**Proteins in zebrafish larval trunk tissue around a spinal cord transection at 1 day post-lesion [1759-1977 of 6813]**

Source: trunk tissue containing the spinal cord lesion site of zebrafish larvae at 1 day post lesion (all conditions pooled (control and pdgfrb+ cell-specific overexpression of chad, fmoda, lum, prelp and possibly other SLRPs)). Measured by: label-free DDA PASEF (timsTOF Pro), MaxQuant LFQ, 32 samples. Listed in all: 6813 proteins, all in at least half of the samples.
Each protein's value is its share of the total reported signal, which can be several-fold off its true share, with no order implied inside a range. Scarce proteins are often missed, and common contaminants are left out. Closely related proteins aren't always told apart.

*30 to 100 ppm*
Gene name	Accession	Protein name
A0A2R8QJL9	A0A2R8QJL9	Uncharacterized protein
abcg2c	B8JI18	ATP-binding cassette, sub-family G (WHITE), member 2c
acp1	F1QH99	Low molecular weight cytosolic acid phosphatase
acta2	Q6DHS1	Actin alpha 2, smooth muscle
actl6a	F1R473	Actin-like 6A
add1	A1A5X4	adducin 1 (Alpha)
agk	Q7ZW00	Acylglycerol kinase, mitochondrial
ahcyl1	A5PMG3	Adenosylhomocysteinase-like 1
ahcyl2	Q6PC06	Adenosylhomocysteinase-like 2b
ahsa1b	A0A0R4IE20	AHA1, activator of heat shock protein ATPase homolog 1b
akr7a3	Q6DHD5	Aldo-keto reductase family 7, member A3 (aflatoxin aldehyde reductase)
aldh16a1	F1QGP1	Aldehyde dehydrogenase 16 family, member A1
aldh3b1	Q90ZZ7	Aldehyde dehydrogenase
ank3b	F1QNB3	Ankyrin 3a
apoea	Q503V2	Apolipoprotein Ea
aqr	F1QQV6	Aquarius intron-binding spliceosomal factor
arl8ba	Q6NZW8	ADP-ribosylation factor-like protein 8B-A
asap2a	Q5RG20	ArfGAP with SH3 domain, ankyrin repeat and PH domain 2a
aspn	Q1LXA7	Asporin
atad1b	Q503W7	Outer mitochondrial transmembrane helix translocase
atad3b	F1QRF8	ATPase family AAA domain-containing 3
atox1	E7FEZ9	Antioxidant 1 copper chaperone
atp6v1ab	E7FCD8	H(+)-transporting two-sector ATPase
bag1	A5PLC6	BAG family molecular chaperone regulator 1
bccip	Q5BJJ7	Protein BCCIP homolog
bub3	U3JAH9	BUB3 mitotic checkpoint protein
calb2b	F1QUS0	Calretinin
cdk8	Q8JH47	Cyclin-dependent kinase 8
chmp4c	Q6IQ73	Charged multivesicular body protein 4c
chtopa	Q7ZW44	Chromatin target of PRMT1a
cltcl1	E7FBE5	Clathrin heavy chain
cmpk	Q7ZWE9	UMP-CMP kinase
cnn3a	Q7T303	Calponin
cpvl	Q7ZU43	Carboxypeptidase vitellogenic-like
crata	Q642H6	Carnitine O-acetyltransferase a
crk	Q6DEM2	V-crk avian sarcoma virus CT10 oncogene homolog
cstf2	A0A0R4I9I2	Cleavage stimulation factor, 3 pre-RNA, subunit 2
ctcf	Q6JAA4	CCCTC-binding factor
cyb5b	Q6NY41	Cytochrome b5 type B
cyfip1	Q90YM8	Cytoplasmic FMR1-interacting protein 1 homolog
dct	F1QRR2	Dopachrome tautomerase
dctn2	F1QA97	Dynactin subunit 2
ddb1	A0A0G2KCW6	DNA damage-binding protein 1
ddx6	E7FD91	RNA helicase
dhrs1	Q6GQN9	Dehydrogenase/reductase (SDR family) member 1
dhrs13a.3	F1R2W1	Dehydrogenase/reductase (SDR family) member 13a, duplicate 3
dhrs13l1	Q6P001	Dehydrogenase/reductase (SDR family) member 13-like 1
dnah7	F1Q8L1	Dynein, axonemal, heavy chain 7
dnajc10	A4IG47	DnaJ homolog subfamily C member 10
dnajc19	Q6PBT7	Mitochondrial import inner membrane translocase subunit TIM14
dnajc8	Q1ED27	DnaJ (Hsp40) homolog, subfamily C, member 8
dock1	A0A0R4IUA6	Dedicator of cytokinesis 1
ech1	F1Q8H6	Enoyl CoA hydratase 1, peroxisomal
efl1	A0A0R4ITN4	Elongation factor-like GTPase 1
eif2b1	A0A0R4ILD9	Translation initiation factor eIF-2B subunit alpha
eif2s2	F1Q8P7	Eukaryotic translation initiation factor 2, subunit 2 beta
eif3g	Q6DRC4	Eukaryotic translation initiation factor 3 subunit G
eif5b	F1QB47	Eukaryotic translation initiation factor 5B
eml4	A0A2R8Q8V9	Uncharacterized protein
enoph1	Q6GMI7	Enolase-phosphatase E1
epb41l3b	F1Q8U6	Erythrocyte membrane protein band 4.1-like 3b
ephx2	F1R264	Epoxide hydrolase 2, cytoplasmic
epn2	E7EYW2	Epsin 2
erlin1	Q58EG2	Erlin-1
ewsr1b	Q803E3	EWS RNA-binding protein 1b
fabp7a	Q9I8N9	Brain-type fatty acid-binding protein
fam65a	Q1LXK2	RHO family-interacting cell polarization regulator 1
fap	B0R1C4	Dipeptidyl peptidase 4
fmo5	Q7T1D7	Dimethylaniline monooxygenase
fmodb	B0UYH4	Fibromodulin
fscn1a	F1QET7	Fascin
fuca1.1	Q6NY93	Alpha-L-fucosidase
fxr1	F1QLR3	RNA-binding protein FXR1
galc	Q5SNX7	Galactocerebrosidase
gar1	Q7ZVE0	H/ACA ribonucleoprotein complex subunit 1
gbe1b	A0A140LH76	1,4-alpha-glucan branching enzyme
git2a	A2BG45	G protein-coupled receptor kinase-interacting ArfGAP 2a
glrx	F1QLM7	Glutaredoxin (thioltransferase)
gmpr2	Q1RLT1	GMP reductase
gnao1a	F8W442	Guanine nucleotide-binding protein (G protein), alpha-activating activity polypeptide O, a
gpa33a	A0A0R4IIH3	Glycoprotein A33 (transmembrane), paralog a
gpd1b	F1QGK0	Glycerol-3-phosphate dehydrogenase
grpel1	Q32PS5	GrpE protein homolog
gstk1	Q6DGU9	Glutathione S-transferase kappa
hdac10	F1QCV2	Polyamine deacetylase HDAC10
hmgcl	F1QTF0	3-hydroxy-3-methylglutarate-CoA lyase
hrsp12	Q3B7E4	2-iminobutanoate/2-iminopropanoate deaminase
hsd17b4	Q8AYH1	17-beta-hydroxysteroid dehydrogenase type 4
hspa14	Q5RGE6	Heat shock 70 kDa protein 14
huwe1	F1QL68	HECT-type E3 ubiquitin transferase
igf1ra	A0A2R8QR15	Tyrosine-protein kinase receptor
ilf3a	F1QZW7	Interleukin enhancer-binding factor 3a
itga6b	A0A0R4IHK8	Integrin, alpha 6b
kdm1a	F6NIA2	Lysine-specific histone demethylase
khsrp	F1QXP8	KH-type-splicing regulatory protein
klhl40b	E9QJ30	Kelch-like protein 40b
ktn1	F1QJA1	Kinectin 1
lamb1b	A0A2R8QMV5	Laminin, beta 1b
LOC100333837	E7FB76	Collagen, type XXI, alpha 1
LOC101882042	E7F7F9	Uncharacterized protein
lrrc17	F1R0N0	Leucine-rich repeat-containing 17
manf	F1QDQ5	Mesencephalic astrocyte-derived neurotrophic factor
map2k2a	Q1LY62	Mitogen-activated protein kinase kinase 2
mcm4	Q6NZV2	DNA helicase
mcm5	F1QK71	DNA helicase
mcts1	Q7ZV34	Malignant T-cell-amplified sequence 1
mesd	A1L243	LRP chaperone MESD
mical2b	F1RA39	[F-actin]-monooxygenase mical2b
micu1	A4IG32	Calcium uptake protein 1, mitochondrial
mrpl40	Q66I86	Mitochondrial ribosomal protein L40
mrpl41	B0S7H9	39S ribosomal protein L41, mitochondrial
mrps18a	Q5TYW5	Mitochondrial ribosomal protein S18A
mrps28	A5PMP2	Mitochondrial ribosomal protein S28
mt-nd5	Q9MIY0	NADH-ubiquinone oxidoreductase chain 5
myef2	F1QRQ0	Myelin expression factor 2
myha	F1R6C7	Myosin, heavy chain a
nap1l4b	F1QRV6	Nucleosome assembly protein 1-like 4b
naxe	Q6DHK1	NAD(P)H-hydrate epimerase
ndufa7	Q6DGM9	Complex I-B14.5a
neflb	A0A0R4IZ96	Neurofilament light polypeptide
nol7	F1QS46	Nucleolar protein 7
nol8	Q1LV47	Nucleolar protein 8
obsl1a	M9MMC0	Obscurin-like cytoskeletal adaptor 1a
ogt.1	A0A0R4IYQ8	O-GlcNAc transferase subunit p110
osbpl9	A0A2R8Q9E0	Oxysterol-binding protein
otub1a	Q6DH16	Ubiquitin thioesterase
otub1b	F6P1A9	Ubiquitin thioesterase
p3h1	A0A0R4I9E8	Procollagen-proline 3-dioxygenase
pafah1b1a	Q7T394	Lissencephaly-1 homolog A
palld	Q5RHD8	Palladin, cytoskeletal-associated protein
pbdc1	Q6DH77	Polysaccharide biosynthesis domain-containing 1
pcbd1	Q6PBI6	4a-hydroxytetrahydrobiopterin dehydratase
pebp1	Q6NYS4	Phosphatidylethanolamine binding protein
pfdn1	Q5D016	Prefoldin subunit 1
pgpep1	Q504F8	Pyroglutamyl-peptidase I
phex	F1R6K1	Phosphate-regulating endopeptidase homolog, X-linked
pitpnbl	Q802Z3	Phosphatidylinositol transfer protein, beta,-like
pora	F1Q7F3	NADPH--cytochrome P450 reductase
ppp2r2ab	A2BG80	Serine/threonine-protein phosphatase 2A 55 kDa regulatory subunit B
ppp2r5d	B8A558	Protein phosphatase 2, regulatory subunit B, delta
ppp6r3	X1WG48	Protein phosphatase 6, regulatory subunit 3
prelp	F1QY29	Proline/arginine-rich end leucine-rich repeat protein
prkca	A0A2R8QIY5	Protein kinase C
prkcsh	F1RBW3	Glucosidase 2 subunit beta
prmt5	B0R026	Protein arginine N-methyltransferase 5
ptpn11a	F1QZU5	Tyrosine-protein phosphatase non-receptor type
ptpn21	F1Q6T9	Tyrosine-protein phosphatase non-receptor type
ptpn2b	Q803R3	Tyrosine-protein phosphatase non-receptor type
pvalb8	Q5U3P2	Parvalbumin 8
pyroxd2	F1Q815	Pyridine nucleotide-disulphide oxidoreductase domain 2
rab3ab	Q5RGB5	Ras-related protein Rab-3
rbm39a	Q803H1	RNA-binding motif protein 39a
rnls	A8DZ59	Renalase, FAD-dependent amine oxidase
rps6ka1	A0A286YAW9	Ribosomal protein S6 kinase
rps6ka3a	A0A0R4ID09	Ribosomal protein S6 kinase
rpz	F1QUP1	Protein rapunzel
rrm1	P79732	Ribonucleoside-diphosphate reductase large subunit
ruvbl2	P83571	RuvB-like 2
scel	A8WHU6	Sciellin
scfd1	B3DKI8	Sec1 family domain-containing 1
sdr16c5b	Q7SZ49	Short chain dehydrogenase/reductase family 16C, member 5
sec23a	Q7SZE5	Protein transport protein Sec23A
sel1l	Q5RIK6	SEL1L adaptor subunit of ERAD E3 ubiquitin ligase
sept7b	F8W5J3	Septin
serpinc1	Q8AYE3	Antithrombin
serpinf1	Q66I20	Serpin peptidase inhibitor, clade F (alpha-2 antiplasmin, pigment epithelium-derived factor), member 1
serpinf2b	F1RAP6	Serpin peptidase inhibitor, clade F (alpha-2 antiplasmin, pigment epithelium-derived factor), member 2b
sfxn1	F1R5W5	Sidoreflexin
sgta	Q6NXA1	Small glutamine-rich tetratricopeptide repeat (TPR)-containing, alpha
sgut1	Q5U3E4	SGT1 homolog, MIS12 kinetochore complex assembly cochaperone
sh3gl1a	Q1MT71	SH3-domain GRB2-like 1a
si:ch211-114n24.6	E7F244	Tubulin alpha chain
si:ch211-197l9.4	E7FAT7	Selenoprotein I
si:ch211-251p5.5	E7FA22	Protein tyrosine phosphatase 4A3b
si:ch211-71n6.4	A0A0R4IYT8	Carboxylic ester hydrolase
si:ch73-352p18.4	E7F8K1	Inositol 1,4,5-triphosphate receptor associated 2-like isoform X1
si:dkey-16i5.10	F1R8M8	Ribosomal L1 domain-containing 1
si:dkey-65b12.6	F1RDU8	Si:dkey-65b12.6
si:dkey-95h12.1	F1R5H7	Si:dkey-95h12.1
slc1a3a	Q6P4V2	Amino acid transporter
slc25a20	Q6P5K6	Solute carrier family 25 (Carnitine/acylcarnitine translocase), member 20
snrpd2	Q567V5	Small nuclear ribonucleoprotein Sm D2
snrpd3l	Q7ZVB5	Small nuclear ribonucleoprotein Sm D3
snta1	A0A0G2KQU1	Uncharacterized protein
srp14	Q4V9I5	Signal recognition particle 14 kDa protein
st14a	A5PMY0	Suppressor of tumorigenicity 14 protein homolog
stat1a	Q6P943	Signal transducer and activator of transcription
stat3	A0A0R4IGF2	Signal transducer and activator of transcription
surf4l	Q6DGJ8	Surfeit locus protein 4
syne1b	E7EZ30	Spectrin repeat-containing, nuclear envelope 1b
synpo2la	A0A140LH61	Synaptopodin 2-like a
tceb2	F1QF30	Elongin B
tcf3b	A0A0R4IMI6	Transcription factor 3b
tfr1a	Q5MPX4	Transferrin receptor protein 1
thada	F1QTW7	THADA armadillo repeat-containing
thoc2	F1R5B5	THO complex subunit 2
timm8b	B3DGI9	Mitochondrial import inner membrane translocase subunit
tm9sf3	A8E7G8	Transmembrane 9 superfamily member
tmem214	F1QEL0	Transmembrane protein 214
tnni2b.2	Q6DHP2	Troponin I type 2b (skeletal, fast), tandem duplicate 2
top1mt	A0A0R4IUV0	DNA topoisomerase I mitochondrial
tsr1	A0A0R4IKX4	TSR1 ribosome maturation factor
tuba4l	Q6TGS5	Tubulin alpha chain
twf1a	A0A2R8QQI1	Twinfilin actin-binding protein 1a
uap1	A0A0R4INK2	UDP-N-acetylglucosamine pyrophosphorylase 1
ube2d3	Q7ZUR2	Ubiquitin-conjugating enzyme E2D 3
ube2ia	Q9W6H5	SUMO-conjugating enzyme UBC9-A
ube2v2	Q6PEH5	Ubiquitin-conjugating enzyme E2 variant 2
uchl3	Q504C0	Ubiquitin carboxyl-terminal hydrolase
ugt1ab	E9QF86	UDP-glucuronosyltransferase
vps29	Q7ZV68	Vacuolar protein sorting-associated protein 29
wdr11	F1QEB7	WD repeat-containing protein 11
wu:fc41f10	F1QJU0	Wu:fc21g02
wu:fi12h07	F1R9W6	Uncharacterized protein LOC550326 precursor
xirp1	Q5PZ43	Xin actin-binding repeat-containing protein 1
zgc:109753	Q1RMB1	Fish-egg lectin-like isoform X1
zgc:158846	A8KBU6	
zgpat	Q7SXW2	Zinc finger CCCH-type with G patch domain-containing protein
znf185	A0A0R4IJP7	Zinc finger protein 185 with LIM domain